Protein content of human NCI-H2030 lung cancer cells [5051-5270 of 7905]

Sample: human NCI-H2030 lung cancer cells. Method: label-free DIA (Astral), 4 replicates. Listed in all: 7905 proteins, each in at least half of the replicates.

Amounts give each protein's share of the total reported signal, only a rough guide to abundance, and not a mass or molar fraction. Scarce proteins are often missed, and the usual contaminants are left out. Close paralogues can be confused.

| symbol | accession | description | amount (ppm) | found in |
| --- | --- | --- | --- | --- |
| CERT1 | Q9Y5P4 | Ceramide transfer protein | 9.9 | 4/4 |
| HPDL | Q96IR7 | 4-hydroxyphenylpyruvate dioxygenase-like protein | 9.9 | 4/4 |
| ACP2 | P11117 | Lysosomal acid phosphatase | 9.9 | 4/4 |
| PPP3CB | P16298 | Serine/threonine-protein phosphatase 2B catalytic subunit beta isoform | 9.9 | 4/4 |
| GSTM4 | Q03013 | Glutathione S-transferase Mu 4 | 9.9 | 4/4 |
| CGGBP1 | Q9UFW8 | CGG triplet repeat-binding protein 1 | 9.9 | 4/4 |
| EFR3A | Q14156 | Protein EFR3 homolog A | 9.9 | 4/4 |
| MED14 | O60244 | Mediator of RNA polymerase II transcription subunit 14 | 9.9 | 4/4 |
| RGS19 | P49795 | Regulator of G-protein signaling 19 | 9.9 | 4/4 |
| MED24 | O75448 | Mediator of RNA polymerase II transcription subunit 24 | 9.9 | 4/4 |
| FASTKD5 | Q7L8L6 | FAST kinase domain-containing protein 5, mitochondrial | 9.9 | 4/4 |
| VPS28 | Q9UK41 | Vacuolar protein sorting-associated protein 28 homolog | 9.9 | 4/4 |
| AHDC1 | Q5TGY3 | Transcription factor Gibbin | 9.9 | 4/4 |
| BECN1 | Q14457 | Beclin-1 | 9.9 | 4/4 |
| MSMO1 | Q15800 | Methylsterol monooxygenase 1 | 9.9 | 4/4 |
| MICU2 | Q8IYU8 | Calcium uptake protein 2, mitochondrial | 9.9 | 4/4 |
| CCNDBP1 | O95273 | Cyclin-D1-binding protein 1 | 9.8 | 4/4 |
| TGS1 | Q96RS0 | Trimethylguanosine synthase | 9.8 | 4/4 |
| ERMP1 | Q7Z2K6 | Endoplasmic reticulum metallopeptidase 1 | 9.8 | 4/4 |
| MMACHC | Q9Y4U1 | Cyanocobalamin reductase / alkylcobalamin dealkylase | 9.8 | 4/4 |
| RAB5IF | Q9BUV8 | GEL complex subunit OPTI | 9.8 | 4/4 |
| PRAME | P78395 | Melanoma antigen preferentially expressed in tumors | 9.8 | 4/4 |
| TLE5 | Q08117 | TLE family member 5 | 9.8 | 4/4 |
| TJP3 | O95049 | Tight junction protein ZO-3 | 9.8 | 4/4 |
| NEPRO | Q6NW34 | Nucleolus and neural progenitor protein | 9.8 | 4/4 |
| TAX1BP1 | Q86VP1 | Tax1-binding protein 1 | 9.8 | 4/4 |
| GTF2H4 | Q92759 | General transcription factor IIH subunit 4 | 9.8 | 4/4 |
| HOMEZ | Q8IX15 | Homeobox and leucine zipper protein Homez | 9.7 | 4/4 |
| RNF220 | Q5VTB9 | E3 ubiquitin-protein ligase RNF220 | 9.7 | 4/4 |
| SASH1 | O94885 | SAM and SH3 domain-containing protein 1 | 9.7 | 4/4 |
| PTPN9 | P43378 | Tyrosine-protein phosphatase non-receptor type 9 | 9.7 | 4/4 |
| BPGM | P07738 | Bisphosphoglycerate mutase | 9.7 | 4/4 |
| INTS2 | Q9H0H0 | Integrator complex subunit 2 | 9.7 | 4/4 |
| CHAF1A | Q13111 | Chromatin assembly factor 1 subunit A | 9.7 | 4/4 |
| DNAJB14 | Q8TBM8 | DnaJ homolog subfamily B member 14 | 9.7 | 4/4 |
| DPH2 | Q9BQC3 | 2-(3-amino-3-carboxypropyl)histidine synthase subunit 2 | 9.7 | 4/4 |
| LAMTOR2 | Q9Y2Q5 | Ragulator complex protein LAMTOR2 | 9.7 | 4/4 |
| PSRC1 | Q6PGN9 | Proline/serine-rich coiled-coil protein 1 | 9.7 | 4/4 |
| POLR2D | O15514 | DNA-directed RNA polymerase II subunit RPB4 | 9.7 | 4/4 |
| USP48 | Q86UV5 | Ubiquitin carboxyl-terminal hydrolase 48 | 9.7 | 4/4 |
| ARB2A | Q8WUF8 | Cotranscriptional regulator ARB2A | 9.6 | 4/4 |
| NAA38 | Q9BRA0 | N-alpha-acetyltransferase 38, NatC auxiliary subunit | 9.6 | 4/4 |
| DNAJC15 | Q9Y5T4 | DnaJ homolog subfamily C member 15 | 9.6 | 4/4 |
| ARID1B | Q8NFD5 | AT-rich interactive domain-containing protein 1B | 9.6 | 4/4 |
| USP4 | Q13107 | Ubiquitin carboxyl-terminal hydrolase 4 | 9.6 | 4/4 |
| RHOD | O00212 | Rho-related GTP-binding protein RhoD | 9.6 | 4/4 |
| BICD1 | Q96G01 | Protein bicaudal D homolog 1 | 9.6 | 4/4 |
| IFRD2 | Q12894 | Interferon-related developmental regulator 2 | 9.6 | 4/4 |
| GPX1 | P07203 | Glutathione peroxidase 1 | 9.6 | 4/4 |
| GLUD2 | P49448 | Glutamate dehydrogenase 2, mitochondrial | 9.6 | 4/4 |
| ZNG1A/ZNG1B | Q9BRT8 | Zinc-regulated GTPase metalloprotein activator 1A | 9.6 | 4/4 |
| EMB | Q6PCB8 | Embigin | 9.6 | 4/4 |
| ATL1 | Q8WXF7 | Atlastin-1 | 9.6 | 4/4 |
| RIOK2 | Q9BVS4 | Serine/threonine-protein kinase RIO2 | 9.5 | 4/4 |
| FUNDC1 | Q8IVP5 | FUN14 domain-containing protein 1 | 9.5 | 4/4 |
| BLTP2 | Q14667 | Bridge-like lipid transfer protein family member 2 | 9.5 | 4/4 |
| IPO13 | O94829 | Importin-13 | 9.5 | 4/4 |
| ERAP2 | Q6P179 | Endoplasmic reticulum aminopeptidase 2 | 9.5 | 4/4 |
| TAOK2 | Q9UL54 | Serine/threonine-protein kinase TAO2 | 9.5 | 4/4 |
| NUP42 | O15504 | Nucleoporin NUP42 | 9.5 | 4/4 |
| CARMIL2 | Q6F5E8 | Capping protein, Arp2/3 and myosin-I linker protein 2 | 9.5 | 4/4 |
| C18orf21 | Q32NC0 | UPF0711 protein C18orf21 | 9.5 | 4/4 |
| CLCNKB | P51801 | Chloride channel protein ClC-Kb | 9.5 | 3/4 |
| SNAPIN | O95295 | SNARE-associated protein Snapin | 9.5 | 4/4 |
| MIB1 | Q86YT6 | E3 ubiquitin-protein ligase MIB1 | 9.5 | 4/4 |
| MPC2 | O95563 | Mitochondrial pyruvate carrier 2 | 9.5 | 4/4 |
| RABEP1 | Q15276 | Rab GTPase-binding effector protein 1 | 9.5 | 4/4 |
| EAF1 | Q96JC9 | ELL-associated factor 1 | 9.5 | 4/4 |
| MCAT | Q8IVS2 | Malonyl-CoA-acyl carrier protein transacylase, mitochondrial | 9.4 | 4/4 |
| MAP4K2 | Q12851 | Mitogen-activated protein kinase kinase kinase kinase 2 | 9.4 | 4/4 |
| SETD2 | Q9BYW2 | Histone-lysine N-methyltransferase SETD2 | 9.4 | 4/4 |
| GPT2 | Q8TD30 | Alanine aminotransferase 2 | 9.4 | 4/4 |
| UPF3B | Q9BZI7 | Regulator of nonsense transcripts 3B | 9.4 | 4/4 |
| LRRC1 | Q9BTT6 | Leucine-rich repeat-containing protein 1 | 9.4 | 4/4 |
| B4GALT3 | O60512 | Beta-1,4-galactosyltransferase 3 | 9.4 | 4/4 |
| CNOT11 | Q9UKZ1 | CCR4-NOT transcription complex subunit 11 | 9.4 | 4/4 |
| BTBD8 | Q5XKL5 | BTB/POZ domain-containing protein 8 | 9.4 | 3/4 |
| POLR3F | Q9H1D9 | DNA-directed RNA polymerase III subunit RPC6 | 9.4 | 4/4 |
| ARMH3 | Q5T2E6 | Armadillo-like helical domain-containing protein 3 | 9.4 | 4/4 |
| ADSS1 | Q8N142 | Adenylosuccinate synthetase isozyme 1 | 9.3 | 4/4 |
| AP4S1 | Q9Y587 | AP-4 complex subunit sigma-1 | 9.3 | 4/4 |
| NR4A2 | P43354 | Nuclear receptor subfamily 4 group A member 2 | 9.3 | 4/4 |
| ALKBH2 | Q6NS38 | DNA oxidative demethylase ALKBH2 | 9.3 | 4/4 |
| ARPIN | Q7Z6K5 | Arpin | 9.3 | 4/4 |
| OTUD4 | Q01804 | OTU domain-containing protein 4 | 9.3 | 4/4 |
| TAOK3 | Q9H2K8 | Serine/threonine-protein kinase TAO3 | 9.3 | 4/4 |
| B3GLCT | Q6Y288 | Beta-1,3-glucosyltransferase | 9.3 | 4/4 |
| RIPK2 | O43353 | Receptor-interacting serine/threonine-protein kinase 2 | 9.3 | 4/4 |
| NAB2 | Q15742 | NGFI-A-binding protein 2 | 9.3 | 4/4 |
| SLC12A4 | Q9UP95 | Solute carrier family 12 member 4 | 9.3 | 4/4 |
| ELP5 | Q8TE02 | Elongator complex protein 5 | 9.3 | 4/4 |
| CNOT7 | Q9UIV1 | CCR4-NOT transcription complex subunit 7 | 9.3 | 4/4 |
| TUSC2 | O75896 | Tumor suppressor candidate 2 | 9.3 | 4/4 |
| NEMP1 | O14524 | Nuclear envelope integral membrane protein 1 | 9.3 | 4/4 |
| SLC9A6 | Q92581 | Sodium/hydrogen exchanger 6 | 9.3 | 4/4 |
| OC90 | Q02509 | Otoconin-90 | 9.3 | 2/4 |
| PISD | Q9UG56 | Phosphatidylserine decarboxylase proenzyme, mitochondrial | 9.2 | 4/4 |
| HPS6 | Q86YV9 | BLOC-2 complex member HPS6 | 9.2 | 4/4 |
| GDPGP1 | Q6ZNW5 | GDP-D-glucose phosphorylase 1 | 9.2 | 4/4 |
| CEP250 | Q9BV73 | Centrosome-associated protein CEP250 | 9.2 | 4/4 |
| PRRT3 | Q5FWE3 | Proline-rich transmembrane protein 3 | 9.2 | 3/4 |
| TINF2 | Q9BSI4 | TERF1-interacting nuclear factor 2 | 9.2 | 4/4 |
| ATAT1 | Q5SQI0 | Alpha-tubulin N-acetyltransferase 1 | 9.2 | 4/4 |
| NT5DC2 | Q9H857 | 5'-nucleotidase domain-containing protein 2 | 9.2 | 4/4 |
| MAD2L1BP | Q15013 | MAD2L1-binding protein | 9.2 | 3/4 |
| FAM169A | Q9Y6X4 | Soluble lamin-associated protein of 75 kDa | 9.2 | 4/4 |
| METTL2B | Q6P1Q9 | tRNA N(3)-cytidine methyltransferase METTL2B | 9.2 | 4/4 |
| ACTBL2 | Q562R1 | Beta-actin-like protein 2 | 9.2 | 4/4 |
| ZNF280C | Q8ND82 | Zinc finger protein 280C | 9.2 | 4/4 |
| TAF12 | Q16514 | Transcription initiation factor TFIID subunit 12 | 9.2 | 4/4 |
| PAK1 | Q13153 | Serine/threonine-protein kinase PAK 1 | 9.2 | 4/4 |
| CAMLG | P49069 | Guided entry of tail-anchored proteins factor CAMLG | 9.2 | 4/4 |
| HFE | Q30201 | Hereditary hemochromatosis protein | 9.2 | 4/4 |
| HINT3 | Q9NQE9 | Adenosine 5'-monophosphoramidase HINT3 | 9.2 | 4/4 |
| MND1 | Q9BWT6 | Meiotic nuclear division protein 1 homolog | 9.2 | 4/4 |
| COA5 | Q86WW8 | Cytochrome c oxidase assembly factor 5 | 9.2 | 4/4 |
| BNIP2 | Q12982 | BCL2/adenovirus E1B 19 kDa protein-interacting protein 2 | 9.1 | 4/4 |
| MTFR2 | Q6P444 | Mitochondrial fission regulator 2 | 9.1 | 4/4 |
| RAPGEF6 | Q8TEU7 | Rap guanine nucleotide exchange factor 6 | 9.1 | 4/4 |
| PLAUR | Q03405 | Urokinase plasminogen activator surface receptor | 9.1 | 4/4 |
| LPCAT4 | Q643R3 | Lysophospholipid acyltransferase LPCAT4 | 9.1 | 4/4 |
| ZFC3H1 | O60293 | Zinc finger C3H1 domain-containing protein | 9.1 | 4/4 |
| TRAPPC11 | Q7Z392 | Trafficking protein particle complex subunit 11 | 9.1 | 4/4 |
| HPS5 | Q9UPZ3 | BLOC-2 complex member HPS5 | 9.1 | 4/4 |
| ELMO3 | Q96BJ8 | Engulfment and cell motility protein 3 | 9.1 | 4/4 |
| TRUB2 | O95900 | Pseudouridylate synthase TRUB2, mitochondrial | 9.1 | 4/4 |
| FAM111B | Q6SJ93 | Serine protease FAM111B | 9.1 | 4/4 |
| UNC119B | A6NIH7 | Protein unc-119 homolog B | 9.1 | 4/4 |
| SLC52A2 | Q9HAB3 | Solute carrier family 52, riboflavin transporter, member 2 | 9.1 | 4/4 |
| DAPK3 | O43293 | Death-associated protein kinase 3 | 9.1 | 4/4 |
| ZNF384 | Q8TF68 | Zinc finger protein 384 | 9.1 | 4/4 |
| NSL1 | Q96IY1 | Kinetochore-associated protein NSL1 homolog | 9.1 | 4/4 |
| TMSB4X | P62328 | Thymosin beta-4 | 9.1 | 4/4 |
| ITM2C | Q9NQX7 | Integral membrane protein 2C | 9.1 | 4/4 |
| AGPAT3 | Q9NRZ7 | 1-acyl-sn-glycerol-3-phosphate acyltransferase gamma | 9 | 4/4 |
| MAU2 | Q9Y6X3 | MAU2 chromatid cohesion factor homolog | 9 | 4/4 |
| KIRREL1 | Q96J84 | Kin of IRRE-like protein 1 | 9 | 4/4 |
| PALD1 | Q9ULE6 | Paladin | 9 | 4/4 |
| BLOC1S6 | Q9UL45 | Biogenesis of lysosome-related organelles complex 1 subunit 6 | 9 | 4/4 |
| CTIF | O43310 | CBP80/20-dependent translation initiation factor | 9 | 4/4 |
| PTS | Q03393 | 6-pyruvoyl tetrahydrobiopterin synthase | 9 | 4/4 |
| MUL1 | Q969V5 | Mitochondrial ubiquitin ligase activator of NFKB 1 | 9 | 4/4 |
| BCAR3 | O75815 | Breast cancer anti-estrogen resistance protein 3 | 9 | 4/4 |
| DCAF6 | Q58WW2 | DDB1- and CUL4-associated factor 6 | 9 | 4/4 |
| SMG5 | Q9UPR3 | Nonsense-mediated mRNA decay factor SMG5 | 9 | 4/4 |
| FBXO45 | P0C2W1 | F-box/SPRY domain-containing protein 1 | 9 | 4/4 |
| BAP1 | Q92560 | Ubiquitin carboxyl-terminal hydrolase BAP1 | 9 | 4/4 |
| COBLL1 | Q53SF7 | Cordon-bleu protein-like 1 | 9 | 4/4 |
| MSI2 | Q96DH6 | RNA-binding protein Musashi homolog 2 | 9 | 4/4 |
| ARRB1 | P49407 | Beta-arrestin-1 | 9 | 4/4 |
| NKIRAS2 | Q9NYR9 | NF-kappa-B inhibitor-interacting Ras-like protein 2 | 9 | 4/4 |
| TMX4 | Q9H1E5 | Thioredoxin-related transmembrane protein 4 | 9 | 4/4 |
| NARS2 | Q96I59 | Asparaginyl-tRNA synthetase | 9 | 4/4 |
| TRAPPC12 | Q8WVT3 | Trafficking protein particle complex subunit 12 | 9 | 4/4 |
| MIOS | Q9NXC5 | GATOR2 complex protein MIOS | 9 | 4/4 |
| ZFYVE26 | Q68DK2 | Zinc finger FYVE domain-containing protein 26 | 9 | 4/4 |
| PPCDC | Q96CD2 | Phosphopantothenoylcysteine decarboxylase | 9 | 4/4 |
| FBXL8 | Q96CD0 | F-box/LRR-repeat protein 8 | 9 | 4/4 |
| SRR | Q9GZT4 | Serine racemase | 8.9 | 4/4 |
| CHID1 | Q9BWS9 | Chitinase domain-containing protein 1 | 8.9 | 4/4 |
| PIGW | Q7Z7B1 | Glucosaminyl-phosphatidylinositol-acyltransferase PIGW | 8.9 | 4/4 |
| COMMD5 | Q9GZQ3 | COMM domain-containing protein 5 | 8.9 | 4/4 |
| CUL7 | Q14999 | Cullin-7 | 8.9 | 4/4 |
| SUDS3 | Q9H7L9 | Sin3 histone deacetylase corepressor complex component SDS3 | 8.9 | 4/4 |
| USP1 | O94782 | Ubiquitin carboxyl-terminal hydrolase 1 | 8.9 | 4/4 |
| RNF185 | Q96GF1 | E3 ubiquitin-protein ligase RNF185 | 8.9 | 4/4 |
| ZFAND5 | O76080 | AN1-type zinc finger protein 5 | 8.9 | 4/4 |
| MARF1 | Q9Y4F3 | Meiosis regulator and mRNA stability factor 1 | 8.9 | 4/4 |
| UNK | Q9C0B0 | RING finger protein unkempt homolog | 8.9 | 4/4 |
| PALLD | Q8WX93 | Palladin | 8.9 | 4/4 |
| CBR4 | Q8N4T8 | 3-oxoacyl-[acyl-carrier-protein] reductase | 8.8 | 4/4 |
| MGME1 | Q9BQP7 | Mitochondrial genome maintenance exonuclease 1 | 8.8 | 4/4 |
| FAM3A | P98173 | Protein FAM3A | 8.8 | 4/4 |
| LRCH3 | Q96II8 | DISP complex protein LRCH3 | 8.8 | 4/4 |
| SAP30 | O75446 | Histone deacetylase complex subunit SAP30 | 8.8 | 4/4 |
| HJURP | Q8NCD3 | Holliday junction recognition protein | 8.8 | 4/4 |
| INTS4 | Q96HW7 | Integrator complex subunit 4 | 8.8 | 4/4 |
| INPP4A | Q96PE3 | Inositol polyphosphate-4-phosphatase type I A | 8.8 | 4/4 |
| HSD17B7 | P56937 | 3-keto-steroid reductase/17-beta-hydroxysteroid dehydrogenase 7 | 8.8 | 4/4 |
| DDHD1 | Q8NEL9 | Phospholipase DDHD1 | 8.8 | 4/4 |
| TAF9B | Q9HBM6 | Transcription initiation factor TFIID subunit 9B | 8.8 | 4/4 |
| PIGU | Q9H490 | GPI-anchor transamidase component PIGU | 8.8 | 4/4 |
| MVB12A | Q96EY5 | Multivesicular body subunit 12A | 8.8 | 4/4 |
| TAF9 | Q16594 | Transcription initiation factor TFIID subunit 9 | 8.8 | 4/4 |
| LRRC20 | Q8TCA0 | Leucine-rich repeat-containing protein 20 | 8.8 | 4/4 |
| ITPRID2 | P28290 | Protein ITPRID2 | 8.8 | 4/4 |
| PEX1 | O43933 | Peroxisomal ATPase PEX1 | 8.8 | 4/4 |
| TCP11L1 | Q9NUJ3 | T-complex protein 11-like protein 1 | 8.8 | 4/4 |
| NOS1AP | O75052 | Carboxyl-terminal PDZ ligand of neuronal nitric oxide synthase protein | 8.8 | 3/4 |
| CLSPN | Q9HAW4 | Claspin | 8.8 | 4/4 |
| KLHL9/KLHL13 | Q9P2J3 | Kelch-like protein 9 | 8.8 | 4/4 |
| METTL21A | Q8WXB1 | Protein N-lysine methyltransferase METTL21A | 8.8 | 4/4 |
| FEZ2 | Q9UHY8 | Fasciculation and elongation protein zeta-2 | 8.8 | 4/4 |
| CHD9 | Q3L8U1 | Chromodomain-helicase-DNA-binding protein 9 | 8.8 | 4/4 |
| ENTPD6 | O75354 | Ectonucleoside triphosphate diphosphohydrolase 6 | 8.8 | 4/4 |
| TMCO6 | Q96DC7 | Transmembrane and coiled-coil domain-containing protein 6 | 8.8 | 4/4 |
| UBR2 | Q8IWV8 | E3 ubiquitin-protein ligase UBR2 | 8.7 | 4/4 |
| PDCL | Q13371 | Phosducin-like protein | 8.7 | 4/4 |
| DGKA | P23743 | Diacylglycerol kinase alpha | 8.7 | 4/4 |
| NPC1 | O15118 | NPC intracellular cholesterol transporter 1 | 8.7 | 4/4 |
| SOS1 | Q07889 | Son of sevenless homolog 1 | 8.7 | 4/4 |
| TBC1D22A | Q8WUA7 | TBC1 domain family member 22A | 8.7 | 4/4 |
| HMG20B | Q9P0W2 | SWI/SNF-related matrix-associated actin-dependent regulator of chromatin subfamily E member 1-related | 8.7 | 4/4 |
| BAG4 | O95429 | BAG family molecular chaperone regulator 4 | 8.7 | 4/4 |
| ANKRD16 | Q6P6B7 | Ankyrin repeat domain-containing protein 16 | 8.7 | 4/4 |
| DNAL1 | Q4LDG9 | Dynein axonemal light chain 1 | 8.7 | 4/4 |
| BAG1 | Q99933 | BAG family molecular chaperone regulator 1 | 8.7 | 4/4 |
| ANKRD40 | Q6AI12 | Ankyrin repeat domain-containing protein 40 | 8.7 | 4/4 |
| ORC1 | Q13415 | Origin recognition complex subunit 1 | 8.7 | 4/4 |
| STARD13 | Q9Y3M8 | StAR-related lipid transfer protein 13 | 8.6 | 4/4 |
| NSMCE1 | Q8WV22 | Non-structural maintenance of chromosomes element 1 homolog | 8.6 | 4/4 |
| SLC26A6 | Q9BXS9 | Solute carrier family 26 member 6 | 8.6 | 4/4 |
| ATG4B | Q9Y4P1 | Cysteine protease ATG4B | 8.6 | 4/4 |
| GATC | O43716 | Glutamyl-tRNA(Gln) amidotransferase subunit C, mitochondrial | 8.6 | 4/4 |
| HAUS5 | O94927 | HAUS augmin-like complex subunit 5 | 8.6 | 4/4 |
| GARIN5B | Q8N5Q1 | Golgi-associated RAB2 interactor protein 5B | 8.6 | 3/4 |
| CIZ1 | Q9ULV3 | Cip1-interacting zinc finger protein | 8.6 | 4/4 |
| WDR4 | P57081 | tRNA (guanine-N(7)-)-methyltransferase non-catalytic subunit WDR4 | 8.6 | 4/4 |
| ACP6 | Q9NPH0 | Lysophosphatidic acid phosphatase type 6 | 8.6 | 4/4 |
| LRRC8C | Q8TDW0 | Volume-regulated anion channel subunit LRRC8C | 8.6 | 4/4 |